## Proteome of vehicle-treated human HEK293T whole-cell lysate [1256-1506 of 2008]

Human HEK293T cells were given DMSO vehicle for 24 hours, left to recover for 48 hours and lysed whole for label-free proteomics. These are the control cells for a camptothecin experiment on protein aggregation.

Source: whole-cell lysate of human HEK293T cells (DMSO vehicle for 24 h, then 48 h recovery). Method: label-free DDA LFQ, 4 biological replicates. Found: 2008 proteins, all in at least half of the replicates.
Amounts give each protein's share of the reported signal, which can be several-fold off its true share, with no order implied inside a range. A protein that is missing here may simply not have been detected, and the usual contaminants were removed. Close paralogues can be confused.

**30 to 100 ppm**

| gene | accession | protein |
| --- | --- | --- |
| AAAS | Q9NRG9 | Aladin |
| ABHD14B | Q96IU4 | Putative protein-lysine deacylase ABHD14B |
| ABRACL | Q9P1F3 | Costars family protein ABRACL |
| ACADSB | P45954 | Short/branched chain specific acyl-CoA dehydrogenase, mitochondrial |
| ACBD3 | Q9H3P7 | Golgi resident protein GCP60 |
| ADD1 | P35611 | Alpha-adducin |
| ADK | P55263 | Adenosine kinase |
| AFG3L2 | Q9Y4W6 | Mitochondrial inner membrane m-AAA protease component AFG3L2 |
| AGL | P35573 | Glycogen debranching enzyme |
| AHCYL1/AHCYL2 | O43865 | S-adenosylhomocysteine hydrolase-like protein 1 |
| AIMP2 | Q13155 | Aminoacyl tRNA synthase complex-interacting multifunctional protein 2 |
| AK1 | P00568 | Adenylate kinase isoenzyme 1 |
| ANXA7 | P20073 | Annexin A7 |
| AP1B1 | Q10567 | AP-1 complex subunit beta-1 |
| AP2A1 | O95782 | AP-2 complex subunit alpha-1 |
| AP3D1 | O14617 | AP-3 complex subunit delta-1 |
| ARF4 | P18085 | ADP-ribosylation factor 4 |
| ARPC4 | P59998 | Actin-related protein 2/3 complex subunit 4 |
| ATAD3B | Q5T9A4 | ATPase family AAA domain-containing protein 3B |
| ATOX1 | O00244 | Copper transport protein ATOX1 |
| ATP2B1 | P20020 | Plasma membrane calcium-transporting ATPase 1 |
| ATP5PB | P24539 | ATP synthase peripheral stalk subunit b, mitochondrial |
| BAZ2B | Q9UIF8 | Bromodomain adjacent to zinc finger domain protein 2B |
| BCKDHA | P12694 | 2-oxoisovalerate dehydrogenase subunit alpha, mitochondrial |
| BLVRA | P53004 | Biliverdin reductase A |
| BPHL | Q86WA6 | Serine hydrolase BPHL |
| BZW1 | Q7L1Q6 | eIF5-mimic protein 2 |
| CADM1 | Q9BY67 | Cell adhesion molecule 1 |
| CAPNS1 | P04632 | Calpain small subunit 1 |
| CARHSP1 | Q9Y2V2 | Calcium-regulated heat-stable protein 1 |
| CARM1 | Q86X55 | Histone-arginine methyltransferase CARM1 |
| CARS1 | P49589 | Cysteine--tRNA ligase, cytoplasmic |
| CDH2 | P19022 | Cadherin-2 |
| CDK4 | P11802 | Cyclin-dependent kinase 4 |
| CEBPZ | Q03701 | CCAAT/enhancer-binding protein zeta |
| CENPV | Q7Z7K6 | Centromere protein V |
| CERS2 | Q96G23 | Ceramide synthase 2 |
| CLPB | Q9H078 | Mitochondrial disaggregase |
| COIL | P38432 | Coilin |
| COLGALT1 | Q8NBJ5 | Procollagen galactosyltransferase 1 |
| COMT | P21964 | Catechol O-methyltransferase |
| COPZ1 | P61923 | Coatomer subunit zeta-1 |
| COTL1 | Q14019 | Coactosin-like protein |
| COX6B1 | P14854 | Cytochrome c oxidase subunit 6B1 |
| CPVL | Q9H3G5 | Probable serine carboxypeptidase CPVL |
| CRYZ | Q08257 | Quinone oxidoreductase |
| CSK | P41240 | Tyrosine-protein kinase CSK |
| CSNK2A2 | P19784 | Casein kinase II subunit alpha' |
| CSTF1 | Q05048 | Cleavage stimulation factor subunit 1 |
| CTBP2 | P56545 | C-terminal-binding protein 2 |
| CTNNBL1 | Q8WYA6 | Beta-catenin-like protein 1 |
| CUL4B | Q13620 | Cullin-4B |
| CUTA | O60888 | Protein CutA |
| CWC15 | Q9P013 | Spliceosome-associated protein CWC15 homolog |
| CYP51A1 | Q16850 | Lanosterol 14-alpha demethylase |
| DCAF13 | Q9NV06 | DDB1- and CUL4-associated factor 13 |
| DCTPP1 | Q9H773 | dCTP pyrophosphatase 1 |
| DDX20 | Q9UHI6 | Probable ATP-dependent RNA helicase DDX20 |
| DHFR | P00374 | Dihydrofolate reductase |
| DHTKD1 | Q96HY7 | 2-oxoadipate dehydrogenase complex component E1 |
| DNAJC9 | Q8WXX5 | DnaJ homolog subfamily C member 9 |
| DNM1L | O00429 | Dynamin-1-like protein |
| DUSP3 | P51452 | Dual specificity protein phosphatase 3 |
| DYNC1LI1 | Q9Y6G9 | Cytoplasmic dynein 1 light intermediate chain 1 |
| DYNLL1 | P63167 | Dynein light chain 1, cytoplasmic |
| DYNLRB1/DYNLRB2 | Q9NP97 | Dynein light chain roadblock-type 1 |
| EDF1 | O60869 | Endothelial differentiation-related factor 1 |
| EEF1E1 | O43324 | Eukaryotic translation elongation factor 1 epsilon-1 |
| EIF3K | Q9UBQ5 | Eukaryotic translation initiation factor 3 subunit K |
| EIF4A2 | Q14240 | Eukaryotic initiation factor 4A-II |
| EMC1 | Q8N766 | ER membrane protein complex subunit 1 |
| EMG1 | Q92979 | Ribosomal RNA small subunit methyltransferase NEP1 |
| ERO1A | Q96HE7 | ERO1-like protein alpha |
| EXOSC2 | Q13868 | Exosome complex component RRP4 |
| EXOSC4 | Q9NPD3 | Exosome complex component RRP41 |
| EXOSC6 | Q5RKV6 | Exosome complex component MTR3 |
| FAHD1 | Q6P587 | Oxaloacetate tautomerase FAHD1, mitochondrial |
| FAHD2A/FAHD2B | Q96GK7 | Oxaloacetate tautomerase FAHD2A, mitochondrial |
| FAM98A | Q8NCA5 | Protein FAM98A |
| FERMT2 | Q96AC1 | Fermitin family homolog 2 |
| FHL1 | Q13642 | Four and a half LIM domains protein 1 |
| FKBP10 | Q96AY3 | Peptidyl-prolyl cis-trans isomerase FKBP10 |
| FKBP2 | P26885 | Peptidyl-prolyl cis-trans isomerase FKBP2 |
| FMR1 | Q06787 | Fragile X messenger ribonucleoprotein 1 |
| FXR2 | P51116 | RNA-binding protein FXR2 |
| GALK1 | P51570 | Galactokinase |
| GBA1 | P04062 | Lysosomal acid glucosylceramidase |
| GGH | Q92820 | Gamma-glutamyl hydrolase |
| GLB1 | P16278 | Beta-galactosidase |
| GLYR1 | Q49A26 | Cytokine-like nuclear factor N-PAC |
| GNAS | Q5JWF2 | Guanine nucleotide-binding protein G(s) subunit alpha isoforms XLas |
| GNPDA1 | P46926 | Glucosamine-6-phosphate deaminase 1 |
| GNS | P15586 | N-acetylglucosamine-6-sulfatase |
| GORASP2 | Q9H8Y8 | Golgi reassembly-stacking protein 2 |
| GPKOW | Q92917 | G-patch domain and KOW motifs-containing protein |
| GSTK1 | Q9Y2Q3 | Glutathione S-transferase kappa 1 |
| GTF2F2 | P13984 | General transcription factor IIF subunit 2 |
| GTPBP1 | O00178 | GTP-binding protein 1 |
| H2BC26 | Q8N257 | Histone H2B type 3-B |
| HMBS | P08397 | Porphobilinogen deaminase |
| HMGN3 | Q15651 | High mobility group nucleosome-binding domain-containing protein 3 |
| IBA57 | Q5T440 | Iron-sulfur cluster assembly factor IBA57, mitochondrial |
| IGF2BP3 | O00425 | Insulin-like growth factor 2 mRNA-binding protein 3 |
| IPO9 | Q96P70 | Importin-9 |
| ISOC1 | Q96CN7 | Isochorismatase domain-containing protein 1 |
| IVD | P26440 | Isovaleryl-CoA dehydrogenase, mitochondrial |
| KDM1A | O60341 | Lysine-specific histone demethylase 1A |
| KIF23 | Q02241 | Kinesin-like protein KIF23 |
| KLC1 | Q07866 | Kinesin light chain 1 |
| KPNA3 | O00505 | Importin subunit alpha-4 |
| KPNA6 | O60684 | Importin subunit alpha-7 |
| LAMTOR5 | O43504 | Ragulator complex protein LAMTOR5 |
| LIMA1 | Q9UHB6 | LIM domain and actin-binding protein 1 |
| LSM2 | Q9Y333 | U6 snRNA-associated Sm-like protein LSm2 |
| LSM8 | O95777 | U6 snRNA-associated Sm-like protein LSm8 |
| MAP2K1 | Q02750 | Dual specificity mitogen-activated protein kinase kinase 1 |
| MAPK3 | P27361 | Mitogen-activated protein kinase 3 |
| MAT2B | Q9NZL9 | Methionine adenosyltransferase 2 subunit beta |
| MCMBP | Q9BTE3 | Mini-chromosome maintenance complex-binding protein |
| MFAP1 | P55081 | Microfibrillar-associated protein 1 |
| MLEC | Q14165 | Malectin |
| MMUT | P22033 | Methylmalonyl-CoA mutase, mitochondrial |
| MPC2 | O95563 | Mitochondrial pyruvate carrier 2 |
| MRPL1 | Q9BYD6 | Large ribosomal subunit protein uL1m |
| MRPL15 | Q9P015 | Large ribosomal subunit protein uL15m |
| MRPL16 | Q9NX20 | Large ribosomal subunit protein uL16m |
| MRPL24 | Q96A35 | Large ribosomal subunit protein uL24m |
| MRPL37 | Q9BZE1 | Large ribosomal subunit protein mL37 |
| MRPL40 | Q9NQ50 | Large ribosomal subunit protein mL40 |
| MRPL45 | Q9BRJ2 | Large ribosomal subunit protein mL45 |
| MRPL53 | Q96EL3 | Large ribosomal subunit protein mL53 |
| MRPS17 | Q9Y2R5 | Small ribosomal subunit protein uS17m |
| MRPS25 | P82663 | Small ribosomal subunit protein mS25 |
| MRPS27 | Q92552 | Small ribosomal subunit protein mS27 |
| MYG1 | Q9HB07 | MYG1 exonuclease |
| NAA50 | Q9GZZ1 | N-alpha-acetyltransferase 50 |
| NCAPD2 | Q15021 | Condensin complex subunit 1 |
| NCAPH | Q15003 | Condensin complex subunit 2 |
| NCOA5 | Q9HCD5 | Nuclear receptor coactivator 5 |
| NDUFA13 | Q9P0J0 | NADH dehydrogenase [ubiquinone] 1 alpha subcomplex subunit 13 |
| NDUFAF2 | Q8N183 | NADH dehydrogenase [ubiquinone] 1 alpha subcomplex assembly factor 2 |
| NDUFS5 | O43920 | NADH dehydrogenase [ubiquinone] iron-sulfur protein 5 |
| NDUFS7 | O75251 | NADH dehydrogenase [ubiquinone] iron-sulfur protein 7, mitochondrial |
| NIFK | Q9BYG3 | MKI67 FHA domain-interacting nucleolar phosphoprotein |
| NOC4L | Q9BVI4 | Nucleolar complex protein 4 homolog |
| NOL6 | Q9H6R4 | Nucleolar protein 6 |
| NOL9 | Q5SY16 | Polynucleotide 5'-hydroxyl-kinase NOL9 |
| NPLOC4 | Q8TAT6 | Nuclear protein localization protein 4 homolog |
| NT5DC1 | Q5TFE4 | 5'-nucleotidase domain-containing protein 1 |
| NT5DC2 | Q9H857 | 5'-nucleotidase domain-containing protein 2 |
| NUP133 | Q8WUM0 | Nuclear pore complex protein Nup133 |
| NUP214 | P35658 | Nuclear pore complex protein Nup214 |
| NUP35 | Q8NFH5 | Nucleoporin NUP35 |
| NUP54 | Q7Z3B4 | Nucleoporin p54 |
| OPA1 | O60313 | Dynamin-like GTPase OPA1, mitochondrial |
| P4HA1 | P13674 | Prolyl 4-hydroxylase subunit alpha-1 |
| PAK2 | Q13177 | Serine/threonine-protein kinase PAK 2 |
| PAPSS1 | O43252 | Bifunctional 3'-phosphoadenosine 5'-phosphosulfate synthase 1 |
| PCBD1 | P61457 | Pterin-4-alpha-carbinolamine dehydratase |
| PDAP1 | Q13442 | 28 kDa heat- and acid-stable phosphoprotein |
| PDCD4 | Q53EL6 | Programmed cell death protein 4 |
| PDE12 | Q6L8Q7 | 2',5'-phosphodiesterase 12 |
| PDXK | O00764 | Pyridoxal kinase |
| PGP | A6NDG6 | Glycerol-3-phosphate phosphatase |
| PGRMC2 | O15173 | Membrane-associated progesterone receptor component 2 |
| PHF5A | Q7RTV0 | PHD finger-like domain-containing protein 5A |
| PITPNA | Q00169 | Phosphatidylinositol transfer protein alpha isoform |
| POFUT1 | Q9H488 | GDP-fucose protein O-fucosyltransferase 1 |
| POLDIP2 | Q9Y2S7 | Polymerase delta-interacting protein 2 |
| PPP1CB | P62140 | Serine/threonine-protein phosphatase PP1-beta catalytic subunit |
| PPP2CA/PPP2CB | P67775 | Serine/threonine-protein phosphatase 2A catalytic subunit alpha isoform |
| PPP6C | O00743 | Serine/threonine-protein phosphatase 6 catalytic subunit |
| PQBP1 | O60828 | Polyglutamine-binding protein 1 |
| PRCC | Q92733 | Proline-rich protein PRCC |
| PRKACA/PRKACB | P17612 | cAMP-dependent protein kinase catalytic subunit alpha |
| PRP4K | Q13523 | Serine/threonine-protein kinase PRP4 homolog |
| PRPF31 | Q8WWY3 | U4/U6 small nuclear ribonucleoprotein Prp31 |
| PRPS2 | P11908 | Ribose-phosphate pyrophosphokinase 2 |
| PSMB7 | Q99436 | Proteasome subunit beta type-7 |
| PSMD12 | O00232 | 26S proteasome non-ATPase regulatory subunit 12 |
| PTGES2 | Q9H7Z7 | Prostaglandin E synthase 2 |
| PWP1 | Q13610 | Periodic tryptophan protein 1 homolog |
| RAB21 | Q9UL25 | Ras-related protein Rab-21 |
| RAB6A | P20340 | Ras-related protein Rab-6A |
| RAB8A | P61006 | Ras-related protein Rab-8A |
| RAD21 | O60216 | Double-strand-break repair protein rad21 homolog |
| RBFOX2/RBFOX1 | O43251 | RNA binding protein fox-1 homolog 2 |
| RBM12 | Q9NTZ6 | RNA-binding protein 12 |
| RBM12B | Q8IXT5 | RNA-binding protein 12B |
| RBM15 | Q96T37 | RNA-binding protein 15 |
| RBM26 | Q5T8P6 | RNA-binding protein 26 |
| RBM34 | P42696 | RNA-binding protein 34 |
| RFC2 | P35250 | Replication factor C subunit 2 |
| SART3 | Q15020 | Spliceosome associated factor 3, U4/U6 recycling protein |
| SCAF4 | O95104 | SR-related and CTD-associated factor 4 |
| SCAMP1 | O15126 | Secretory carrier-associated membrane protein 1 |
| SCD | O00767 | Stearoyl-CoA desaturase |
| SCO2 | O43819 | Protein SCO2 homolog, mitochondrial |
| SCRIB | Q14160 | Protein scribble homolog |
| SEC13 | P55735 | Protein SEC13 homolog |
| SEC24C | P53992 | Protein transport protein Sec24C |
| SERPINB6 | P35237 | Serpin B6 |
| SH3GL1 | Q99961 | Endophilin-A2 |
| SLC25A4 | P12235 | ADP/ATP translocase 1 |
| SLC39A7 | Q92504 | Zinc transporter SLC39A7 |
| SLK | Q9H2G2 | STE20-like serine/threonine-protein kinase |
| SMAP | O00193 | Small acidic protein |
| SPTLC1 | O15269 | Serine palmitoyltransferase 1 |
| SRPK1 | Q96SB4 | SRSF protein kinase 1 |
| SRPRA | P08240 | Signal recognition particle receptor subunit alpha |
| STAU1 | O95793 | Double-stranded RNA-binding protein Staufen homolog 1 |
| STT3B | Q8TCJ2 | Dolichyl-diphosphooligosaccharide--protein glycosyltransferase subunit STT3B |
| SUMF2 | Q8NBJ7 | Inactive C-alpha-formylglycine-generating enzyme 2 |
| SUPT5H | O00267 | Transcription elongation factor SPT5 |
| SYMPK | Q92797 | Symplekin |
| SYNJ2BP | P57105 | Synaptojanin-2-binding protein |
| TBCA | O75347 | Tubulin-specific chaperone A |
| TBCE | Q15813 | Tubulin-specific chaperone E |
| TBL2 | Q9Y4P3 | Transducin beta-like protein 2 |
| THOC2 | Q8NI27 | THO complex subunit 2 |
| TIMM23 | O14925 | Mitochondrial import inner membrane translocase subunit Tim23 |
| TIPRL | O75663 | TIP41-like protein |
| TMEM109 | Q9BVC6 | Voltage-gated monoatomic cation channel TMEM109 |
| TMEM33 | P57088 | Transmembrane protein 33 |
| TOMM34 | Q15785 | Mitochondrial import receptor subunit TOM34 |
| TPD52L2 | O43399 | Tumor protein D54 |
| TPM4 | P67936 | Tropomyosin alpha-4 chain |
| TPP1 | O14773 | Tripeptidyl-peptidase 1 |
| TPX2 | Q9ULW0 | Targeting protein for Xklp2 |
| TSN | Q15631 | Translin |
| TSR1 | Q2NL82 | Pre-rRNA-processing protein TSR1 homolog |
| TTC1 | Q99614 | Tetratricopeptide repeat protein 1 |
| TUBG1/TUBG2 | P23258 | Tubulin gamma-1 chain |
| TWF2 | Q6IBS0 | Twinfilin-2 |
| TXNL1 | O43396 | Thioredoxin-like protein 1 |
| TXNRD1 | Q16881 | Thioredoxin reductase 1, cytoplasmic |
| UBE2I | P63279 | SUMO-conjugating enzyme UBC9 |
| UBE2K | P61086 | Ubiquitin-conjugating enzyme E2 K |
| UCHL3 | P15374 | Ubiquitin carboxyl-terminal hydrolase isozyme L3 |
| UHRF1 | Q96T88 | E3 ubiquitin-protein ligase UHRF1 |
| UPF3B | Q9BZI7 | Regulator of nonsense transcripts 3B |
| UROD | P06132 | Uroporphyrinogen decarboxylase |
| USP14 | P54578 | Ubiquitin carboxyl-terminal hydrolase 14 |
| USP39 | Q53GS9 | Ubiquitin carboxyl-terminal hydrolase 39 |
| UTP15 | Q8TED0 | U3 small nucleolar RNA-associated protein 15 homolog |
| UTP3 | Q9NQZ2 | Something about silencing protein 10 |
| ZC3H11A | O75152 | Zinc finger CCCH domain-containing protein 11A |
| ZC3H15 | Q8WU90 | Zinc finger CCCH domain-containing protein 15 |
| ZC3HAV1 | Q7Z2W4 | Zinc finger CCCH-type antiviral protein 1 |
| ZFR | Q96KR1 | Zinc finger RNA-binding protein |
| ZNF512 | Q96ME7 | Zinc finger protein 512 |